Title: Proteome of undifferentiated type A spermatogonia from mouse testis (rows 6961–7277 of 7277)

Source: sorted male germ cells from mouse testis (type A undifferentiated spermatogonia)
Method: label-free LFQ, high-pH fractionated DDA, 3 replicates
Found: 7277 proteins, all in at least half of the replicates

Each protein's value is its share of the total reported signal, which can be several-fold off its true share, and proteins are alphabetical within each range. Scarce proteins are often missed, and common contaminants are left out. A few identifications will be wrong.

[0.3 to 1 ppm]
Aasdh (Beta-alanine-activating enzyme) [Q80WC9]
Abca17 (ATP-binding cassette sub-family A member 17) [E9PX95]
Abhd14a (Protein ABHD14A) [Q922Q6]
Abhd17a (Alpha/beta hydrolase domain-containing protein 17A) [Q99JW1]
Adgre1 (Adhesion G protein-coupled receptor E1) [Q61549]
Adgre5 (Adhesion G protein-coupled receptor E5) [Q9Z0M6]
Afg1l (AFG1-like ATPase) [Q3V384]
Ag2 (Uncharacterized protein C11orf96 homolog) [Q3UPL5]
Agbl5 (Cytosolic carboxypeptidase-like protein 5) [Q09M02]
Agrn (Agrin) [A2ASQ1]
Airim (AFG2-interacting ribosome maturation factor) [Q499E6]
Aldh1a7 (Aldehyde dehydrogenase, cytosolic 1) [O35945]
Alkbh4 (Alpha-ketoglutarate-dependent dioxygenase alkB homolog 4) [Q9D8F1]
Amotl1 (Angiomotin-like protein 1) [Q9D4H4]
Ap1s3 (AP-1 complex subunit sigma-3) [Q7TN05]
Ap3s2 (AP-3 complex subunit sigma-2) [Q8BSZ2]
App (Amyloid-beta precursor protein) [P12023]
Ar (Androgen receptor) [P19091]
Arap3 (Arf-GAP with Rho-GAP domain, ANK repeat and PH domain-containing protein 3) [Q8R5G7]
Arel1 (Apoptosis-resistant E3 ubiquitin protein ligase 1) [Q8CHG5]
Arhgap11a (Rho GTPase-activating protein 11A) [Q80Y19]
Arhgap31 (Rho GTPase-activating protein 31) [A6X8Z5]
Arhgap33 (Rho GTPase-activating protein 33) [Q80YF9]
Arhgef10 (Rho guanine nucleotide exchange factor 10) [Q8C033]
Atp13a3 (Polyamine-transporting ATPase 13A3) [Q5XF89]
Atp8a1 (Phospholipid-transporting ATPase IA) [P70704]
Atrn (Attractin) [Q9WU60]
B3galnt2 (UDP-GalNAc:beta-1,3-N-acetylgalactosaminyltransferase 2) [Q8BG28]
B3galt4 (Beta-1,3-galactosyltransferase 4) [Q9Z0F0]
B4galnt1 (Beta-1,4 N-acetylgalactosaminyltransferase 1) [Q09200]
B9d1 (B9 domain-containing protein 1) [Q9R1S0]
Bend3 (BEN domain-containing protein 3) [Q6PAL0]
Bfar (Bifunctional apoptosis regulator) [Q8R079]
Bgn (Biglycan) [P28653]
Bicral (BRD4-interacting chromatin-remodeling complex-associated protein-like) [Q8CHH5]
Brcc3dc (Lys-63-specific deubiquitinase BRCC36-like) [Q7M757]
Brwd3 (Bromodomain and WD repeat-containing protein 3) [A2AHJ4]
Btrc (F-box/WD repeat-containing protein 1A) [Q3ULA2]
C1galt1 (Glycoprotein-N-acetylgalactosamine 3-beta-galactosyltransferase 1) [Q9JJ06]
C9orf72 (Guanine nucleotide exchange factor C9orf72 homolog) [Q6DFW0]
Cabyr (Calcium-binding tyrosine phosphorylation-regulated protein) [Q9D424]
Camk2b (Calcium/calmodulin-dependent protein kinase type II subunit beta) [P28652]
Cby1 (Protein chibby homolog 1) [Q9D1C2]
Ccdc15 (Coiled-coil domain-containing protein 15) [Q8C9M2]
Ccdc38 (Coiled-coil domain-containing protein 38) [Q8CDN8]
Ccer1 (Coiled-coil domain-containing glutamate-rich protein 1) [Q9CQL2]
Cchcr1 (Coiled-coil alpha-helical rod protein 1) [Q8K2I2]
Ccpg1 (Cell cycle progression protein 1) [Q640L3]
Cdadc1 (Cytidine and dCMP deaminase domain-containing protein 1) [Q8BMD5]
Cdc14b (Dual specificity protein phosphatase CDC14B) [Q6PFY9]
Cdkl3 (Cyclin-dependent kinase-like 3) [Q8BLF2]
Cep57 (Centrosomal protein of 57 kDa) [Q8CEE0]
Cfap119 (Cilia- and flagella-associated protein 119) [Q6NZQ0]
Chd7 (Chromodomain-helicase-DNA-binding protein 7) [A2AJK6]
Chic2 (Cysteine-rich hydrophobic domain-containing protein 2) [Q9D9G3]
Chn2 (Beta-chimaerin) [Q80XD1]
Clcn2 (Chloride channel protein 2) [Q9R0A1]
Clec16a (Protein CLEC16A) [Q80U30]
Col15a1 (Collagen alpha-1(XV) chain) [O35206]
Col5a1 (Collagen alpha-1(V) chain) [O88207]
Cpt1c (Palmitoyl thioesterase CPT1C) [Q8BGD5]
Crybb1 (Beta-crystallin B1) [Q9WVJ5]
Csnk1g2 (Casein kinase I isoform gamma-2) [Q8BVP5]
Ctsh (Pro-cathepsin H) [P49935]
Cybb (NADPH oxidase 2) [Q61093]
Cyld (Ubiquitin carboxyl-terminal hydrolase CYLD) [Q80TQ2]
Cyth4 (Cytohesin-4) [Q80YW0]
Dab1 (Disabled homolog 1) [P97318]
Dcun1d4 (DCN1-like protein 4) [Q8CCA0]
Ddi1 (Protein DDI1 homolog 1) [Q9DAF3]
Dgcr2 (Integral membrane protein DGCR2/IDD) [P98154]
Dhrsx (Polyprenol dehydrogenase) [Q8VBZ0]
Dnajb14 (DnaJ homolog subfamily B member 14) [Q149L6]
Dnajb5 (DnaJ homolog subfamily B member 5) [O89114]
Dok1 (Docking protein 1) [P97465]
Dpep1 (Dipeptidase 1) [P31428]
Dpy19l3 (Protein C-mannosyl-transferase DPY19L3) [Q71B07]
Dysf (Dysferlin) [Q9ESD7]
Dzip1 (Cilium assembly protein DZIP1) [Q8BMD2]
Efhb (EF-hand domain-containing family member B) [Q8CDU5]
Efs (Embryonal Fyn-associated substrate) [Q64355]
Eid2 (EP300-interacting inhibitor of differentiation 2) [Q6X7S9]
Epcam (Epithelial cell adhesion molecule) [Q99JW5]
Ephb1/Ephb2 (Ephrin type-B receptor 1) [Q8CBF3]
Faap20 (Fanconi anemia core complex-associated protein 20) [Q3UN58]
Fam185a (Protein FAM185A) [Q7TPD2]
Fam219b (Protein FAM219B) [Q14DQ1]
Fam53c (Protein FAM53C) [Q8BXQ8]
Fancl (E3 ubiquitin-protein ligase FANCL) [Q9CR14]
Fbxl3 (F-box/LRR-repeat protein 3) [Q8C4V4]
Fbxo15 (F-box only protein 15) [Q9QZN0]
Fbxw2 (F-box/WD repeat-containing protein 2) [Q60584]
Fggy (FGGY carbohydrate kinase domain-containing protein) [A2AJL3]
Fhip2b (FHF complex subunit HOOK-interacting protein 2B) [Q80YR2]
Fkbp7 (Peptidyl-prolyl cis-trans isomerase FKBP7) [O54998]
Fmn1 (Formin-1) [Q05860]
Foxo6 (Forkhead box protein O6) [Q70KY4]
Frmd6 (FERM domain-containing protein 6) [Q8C0V9]
Fsip1 (Fibrous sheath-interacting protein 1) [Q9D3V5]
Fuom (Fucose mutarotase) [Q8R2K1]
G6pd2 (Glucose-6-phosphate 1-dehydrogenase 2) [P97324]
Galnt11 (Polypeptide N-acetylgalactosaminyltransferase 11) [Q921L8]
Galnt6 (Polypeptide N-acetylgalactosaminyltransferase 6) [Q8C7U7]
Ganc (Neutral alpha-glucosidase C) [Q8BVW0]
Gen1 (Flap endonuclease GEN homolog 1) [Q8BMI4]
Gm11992 (Uncharacterized protein C7orf57 homolog) [Q5SS90]
Gmcl1 (Germ cell-less protein-like 1) [Q920G9]
Golm1 (Golgi membrane protein 1) [Q91XA2]
Grtp1 (Growth hormone-regulated TBC protein 1) [Q9D3N8]
Gtf2ird1 (General transcription factor II-I repeat domain-containing protein 1) [Q9JI57]
H2-Ab1 (H-2 class II histocompatibility antigen, A beta chain) [P14483]
Hectd2 (Probable E3 ubiquitin-protein ligase HECTD2) [Q8CDU6]
Henmt1 (Small RNA 2'-O-methyltransferase) [Q8CAE2]
Hes1 (Transcription factor HES-1) [P35428]
Hpcal4 (Hippocalcin-like protein 4) [Q8BGZ1]
Icmt (Protein-S-isoprenylcysteine O-methyltransferase) [Q9EQK7]
Immp1l (Mitochondrial inner membrane protease subunit 1) [Q9CQU8]
Iqank1 (IQ motif and ankyrin repeat domain-containing protein 1) [Q3TYL0]
Irf6 (Interferon regulatory factor 6) [P97431]
Itgb1bp1 (Integrin beta-1-binding protein 1) [O35671]
Jak2 (Tyrosine-protein kinase JAK2) [Q62120]
Kash5 (Protein KASH5) [Q80VJ8]
Kat6b (Histone acetyltransferase KAT6B) [Q8BRB7]
Katnal2 (Katanin p60 ATPase-containing subunit A-like 2) [Q9D3R6]
Kctd15 (BTB/POZ domain-containing protein KCTD15) [Q8K0E1]
Kctd5/Kctd2 (BTB/POZ domain-containing protein KCTD5) [Q8VC57]
Lcat (Phosphatidylcholine-sterol acyltransferase) [P16301]
Ldah (Lipid droplet-associated hydrolase) [Q8BVA5]
Lgals8 (Galectin-8) [Q9JL15]
Lrmda (Leucine-rich melanocyte differentiation-associated protein) [Q9D9B4]
Lrrc75a (Leucine-rich repeat-containing protein 75A) [Q7TSF4]
Lrrc8d (Volume-regulated anion channel subunit LRRC8D) [Q8BGR2]
Lrriq4 (Leucine-rich repeat and IQ domain-containing protein 4) [A6H6A4]
Lyrm7 (Complex III assembly factor LYRM7) [Q9DA03]
Map3k2 (Mitogen-activated protein kinase kinase kinase 2) [Q61083]
Map7d3 (MAP7 domain-containing protein 3) [A2AEY4]
Mboat2 (Membrane-bound glycerophospholipid O-acyltransferase 2) [Q8R3I2]
Mboat7 (Membrane-bound acylglycerophosphatidylinositol O-acyltransferase MBOAT7) [Q8CHK3]
Mcph1 (Microcephalin) [Q7TT79]
Mdh1b (Putative malate dehydrogenase 1B) [Q5F204]
Mettl15 (12S rRNA N(4)-cytidine methyltransferase METTL15) [Q9DCL4]
Mettl17 (Ribosome assembly protein METTL17, mitochondrial) [Q3U2U7]
Mettl22 (Methyltransferase-like protein 22) [Q8R1C6]
Mib2 (E3 ubiquitin-protein ligase MIB2) [Q8R516]
Micall1 (MICAL-like protein 1) [Q8BGT6]
Midn (Midnolin) [Q3TPJ7]
Mknk2 (MAP kinase-interacting serine/threonine-protein kinase 2) [Q8CDB0]
Mmachc (Cyanocobalamin reductase / alkylcobalamin dealkylase) [Q9CZD0]
Mmadhc (Cobalamin trafficking protein CblD) [Q99LS1]
MNCb-2990 (Uncharacterized protein C14orf119 homolog) [Q9JJ93]
Mrc2 (C-type mannose receptor 2) [Q64449]
Msrb1 (Methionine-R-sulfoxide reductase B1) [Q9JLC3]
Mterf2 (Transcription termination factor 2, mitochondrial) [Q8BKY8]
Mtfmt (Methionyl-tRNA formyltransferase, mitochondrial) [Q9D799]
Mtfp1 (Mitochondrial fission process protein 1) [Q9CRB8]
Mtm1 (Myotubularin) [Q9Z2C5]
Myo1f (Unconventional myosin-If) [P70248]
Myo1g (Unconventional myosin-Ig) [Q5SUA5]
Nav3 (Neuron navigator 3) [Q80TN7]
Ndn (Necdin) [P25233]
Ndst1 (Bifunctional heparan sulfate N-deacetylase/N-sulfotransferase 1) [Q3UHN9]
Nedd8 (Ubiquitin-like protein NEDD8) [P29595]
Nek2 (Serine/threonine-protein kinase Nek2) [O35942]
Nfkbil1 (NF-kappa-B inhibitor-like protein 1) [O88995]
Nicn1 (Nicolin-1) [Q9CQM0]
Nkiras1 (NF-kappa-B inhibitor-interacting Ras-like protein 1) [Q8CEC5]
Nphp3 (Nephrocystin-3) [Q7TNH6]
Nptx2 (Neuronal pentraxin-2) [O70340]
Nrp1 (Neuropilin-1) [P97333]
Nt5e (5'-nucleotidase) [Q61503]
Nudt11/Nudt10 (Diphosphoinositol polyphosphate phosphohydrolase 3-beta) [P0C028]
Nudt8 (Mitochondrial coenzyme A diphosphatase NUDT8) [Q9CR24]
Oxld1 (Oxidoreductase-like domain-containing protein 1) [Q9CR10]
Pex11a (Peroxisomal membrane protein 11A) [Q9Z211]
Pex11g (Peroxisomal membrane protein 11C) [Q6P6M5]
Pgk2 (Phosphoglycerate kinase 2) [P09041]
Phc3 (Polyhomeotic-like protein 3) [Q8CHP6]
Piga (Phosphatidylinositol N-acetylglucosaminyltransferase subunit A) [Q64323]
Pign (GPI ethanolamine phosphate transferase 1) [Q9R1S3]
Pitpnm2 (Membrane-associated phosphatidylinositol transfer protein 2) [Q6ZPQ6]
Pja2 (E3 ubiquitin-protein ligase Praja-2) [Q80U04]
Pknox2 (Homeobox protein PKNOX2) [Q8BG99]
Plekha3 (Pleckstrin homology domain-containing family A member 3) [Q9ERS4]
Plekhm2 (Pleckstrin homology domain-containing family M member 2) [Q80TQ5]
Pml (Protein PML) [Q60953]
Poll (DNA polymerase lambda) [Q9QXE2]
Polr3h (DNA-directed RNA polymerase III subunit RPC8) [Q9D2C6]
Pomk (Protein O-mannose kinase) [Q3TUA9]
Ppip5k1 (Inositol hexakisphosphate and diphosphoinositol-pentakisphosphate kinase 1) [A2ARP1]
Ppp2r3d (Serine/threonine-protein phosphatase 2A regulatory subunit B'' subunit delta) [Q9Z176]
Prdm10 (PR domain zinc finger protein 10) [Q3UTQ7]
Proser3 (Proline and serine-rich protein 3) [Q7TSA6]
Ptp4a1 (Protein tyrosine phosphatase type IVA 1) [Q63739]
Ptprz1 (Receptor-type tyrosine-protein phosphatase zeta) [B9EKR1]
Q8C3W1 (Uncharacterized protein C1orf198 homolog)
Q91WD4 (UPF0415 protein C7orf25 homolog)
Q99KU6 (Bombesin receptor-activated protein C6orf89 homolog)
Qsox1 (Sulfhydryl oxidase 1) [Q8BND5]
R3hdm4 (R3H domain-containing protein 4) [Q4VBF2]
Rab29 (Ras-related protein Rab-7L1) [Q91YQ1]
Rft1 (Man(5)GlcNAc(2)-PP-dolichol translocation protein RFT1) [Q8C3B8]
Rftn2 (Raftlin-2) [Q8CHX7]
Rfwd3 (E3 ubiquitin-protein ligase RFWD3) [Q8CIK8]
Rgl2 (Ral guanine nucleotide dissociation stimulator-like 2) [Q61193]
Rgp1 (RAB6A-GEF complex partner protein 2) [Q8BHT7]
Rmnd5b (E3 ubiquitin-protein transferase RMND5B) [Q91YQ7]
Rnaseh1 (Ribonuclease H1) [O70338]
Rnf121 (E3 ubiquitin ligase Rnf121) [Q8R1Z9]
Rnf168 (E3 ubiquitin-protein ligase RNF168) [Q80XJ2]
Rnf170 (E3 ubiquitin-protein ligase RNF170) [Q8CBG9]
Rpgrip1l (Protein fantom) [Q8CG73]
Rttn (Rotatin) [Q8R4Y8]
Rubcn (Run domain Beclin-1-interacting and cysteine-rich domain-containing protein) [Q80U62]
Rxylt1 (Ribitol-5-phosphate xylosyltransferase 1) [Q8VDX6]
Sap30 (Histone deacetylase complex subunit SAP30) [O88574]
Sat2 (Thialysine N-epsilon-acetyltransferase) [Q6P8J2]
Senp2 (Sentrin-specific protease 2) [Q91ZX6]
Sft2d3 (Vesicle transport protein SFT2C) [Q9CSV6]
Sfxn4 (Sideroflexin-4) [Q925N1]
Sh3bp4 (SH3 domain-binding protein 4) [Q921I6]
Shroom2 (Protein Shroom2) [A2ALU4]
Sirt7 (NAD-dependent protein deacetylase sirtuin-7) [Q8BKJ9]
Ski (Ski oncogene) [Q60698]
Skil (Ski-like protein) [Q60665]
Slc16a10 (Monocarboxylate transporter 10) [Q3U9N9]
Slc25a30 (Kidney mitochondrial carrier protein 1) [Q9CR58]
Slc25a40 (Mitochondrial glutathione transporter SLC25A40) [Q8BGP6]
Slc25a42 (Mitochondrial coenzyme A transporter SLC25A42) [Q8R0Y8]
Slc30a1 (Proton-coupled zinc antiporter SLC30A1) [Q60738]
Slc30a4 (Probable proton-coupled zinc antiporter SLC30A4) [O35149]
Slc35a3 (UDP-N-acetylglucosamine transporter) [Q8R1T4]
Slc35e1 (Solute carrier family 35 member E1) [Q8CD26]
Slc41a3 (Solute carrier family 41 member 3) [Q921R8]
Slc4a7 (Sodium bicarbonate cotransporter 3) [Q8BTY2]
Slc4a8 (Electroneutral sodium bicarbonate exchanger 1) [Q8JZR6]
Slc8a2 (Sodium/calcium exchanger 2) [Q8K596]
Slx4ip (Protein SLX4IP) [Q9D7Y9]
Snap91 (Clathrin coat assembly protein AP180) [Q61548]
Snta1 (Alpha-1-syntrophin) [Q61234]
Spata6 (Spermatogenesis-associated protein 6) [Q3U6K5]
Sphkap (A-kinase anchor protein SPHKAP) [Q6NSW3]
Spire1 (Protein spire homolog 1) [Q52KF3]
St7 (Suppressor of tumorigenicity 7 protein) [Q99M96]
Stil (SCL-interrupting locus protein homolog) [Q60988]
Stk16 (Serine/threonine-protein kinase 16) [O88697]
Sun3 (SUN domain-containing protein 3) [Q5SS91]
Swsap1 (ATPase SWSAP1) [Q8VCI7]
Syn2 (Synapsin-2) [Q64332]
Tada2a (Transcriptional adapter 2-alpha) [Q8CHV6]
Tap1 (Antigen peptide transporter 1) [P21958]
Tcf21/Msc (Transcription factor 21) [O35437]
Tead1 (Transcriptional enhancer factor TEF-1) [P30051]
Tekt5 (Tektin-5) [G5E8A8]
Tepsin (AP-4 complex accessory subunit Tepsin) [Q3U3N6]
Tgfb1 (Transforming growth factor beta-1 proprotein) [P04202]
Thap1 (THAP domain-containing protein 1) [Q8CHW1]
Tmem143 (Transmembrane protein 143) [Q8VD26]
Tmub2 (Transmembrane and ubiquitin-like domain-containing protein 2) [Q3V209]
Togaram1 (TOG array regulator of axonemal microtubules protein 1) [Q6A070]
Tpbg (Trophoblast glycoprotein) [Q9Z0L0]
Troap (Tastin) [B7ZNG4]
Tspan15 (Tetraspanin-15) [F7BWT7]
Ttc7a (Tetratricopeptide repeat protein 7A) [Q8BGB2]
Ttc7b (Tetratricopeptide repeat protein 7B) [E9Q6P5]
Ttpal (Alpha-tocopherol transfer protein-like) [Q9D3D0]
Tulp4 (Tubby-related protein 4) [Q9JIL5]
Tusc1 (Tumor suppressor candidate gene 1 protein homolog) [Q673H1]
Txndc15 (Thioredoxin domain-containing protein 15) [Q6P6J9]
Uckl1 (Uridine-cytidine kinase-like 1) [Q91YL3]
Uprt (Uracil phosphoribosyltransferase homolog) [B1AVZ0]
Urgcp (Up-regulator of cell proliferation) [Q5NCI0]
Usp46/Usp12 (Ubiquitin carboxyl-terminal hydrolase 46) [P62069]
Uvssa (UV-stimulated scaffold protein A) [Q9D479]
Vangl2 (Vang-like protein 2) [Q91ZD4]
Wdr93 (WD repeat-containing protein 93) [Q402B2]
Wrn (Bifunctional 3'-5' exonuclease/ATP-dependent helicase WRN) [O09053]
Xlr3a (X-linked lymphocyte-regulated protein 3A) [Q60595]
Xrcc3 (DNA repair protein XRCC3) [Q9CXE6]
Zbtb24 (Zinc finger and BTB domain-containing protein 24) [Q80X44]
Zbtb43 (Zinc finger and BTB domain-containing protein 43) [Q9DAI4]
Zdhhc4 (Palmitoyltransferase ZDHHC4) [Q9D6H5]
Zfand1 (AN1-type zinc finger protein 1) [Q8BFR6]
Zfp36l1 (mRNA decay activator protein ZFP36L1) [P23950]
Zfp41 (Zinc finger protein 41) [Q02526]
Zhx3 (Zinc fingers and homeoboxes protein 3) [Q8C0Q2]
Zkscan3 (Zinc finger protein with KRAB and SCAN domains 3) [Q91VW9]
Zmat4 (Zinc finger matrin-type protein 4) [Q8BZ94]
Znf319 (Zinc finger protein 319) [Q9ERR8]
Znf574 (Zinc finger protein 574) [Q8BY46]
Znf592 (Zinc finger protein 592) [Q8BHZ4]
Znf691 (Zinc finger protein 691) [Q3TDE8]
Znf711 (Zinc finger protein 711) [A2ANX9]

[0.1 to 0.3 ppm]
Allc (Probable inactive allantoicase) [Q9JHX6]
Arhgap39 (Rho GTPase-activating protein 39) [P59281]
Asxl2 (Putative Polycomb group protein ASXL2) [Q8BZ32]
Bicra (BRD4-interacting chromatin-remodeling complex-associated protein) [F8VPZ9]
Cables2 (CDK5 and ABL1 enzyme substrate 2) [Q8K3M5]
Chac2 (Putative glutathione-specific gamma-glutamylcyclotransferase 2) [Q9CQG1]
Cited1 (Cbp/p300-interacting transactivator 1) [P97769]
Cnst (Consortin) [Q8CBC4]
Fem1aa/Fem1al (Protein fem-1 homolog A-A) [Q9Z2G1]
Fem1c (Protein fem-1 homolog C) [Q8CEF1]
Katnip (Katanin-interacting protein) [Q8C753]
Kiaa0753 (Protein moonraker) [Q6A000]
Krcc1 (Lysine-rich coiled-coil protein 1) [Q99JT5]
Lca5 (Lebercilin) [Q80ST9]
Lig4 (DNA ligase 4) [Q8BTF7]
Phlpp1 (PH domain leucine-rich repeat-containing protein phosphatase 1) [Q8CHE4]
Plekha7 (Pleckstrin homology domain-containing family A member 7) [Q3UIL6]
Rhob (Rho-related GTP-binding protein RhoB) [P62746]
Spata16 (Spermatogenesis-associated protein 16) [Q8C636]
Ss18l1 (Calcium-responsive transactivator) [Q8BW22]
Stk32c (Serine/threonine-protein kinase 32C) [Q8QZV4]
Tlcd4 (TLC domain-containing protein 4) [Q8CGF5]
Tmem35b (Transmembrane protein 35B) [Q3U0Y2]
Wnk3 (Serine/threonine-protein kinase WNK3) [Q80XP9]
Zranb1 (Ubiquitin thioesterase Zranb1) [Q7M760]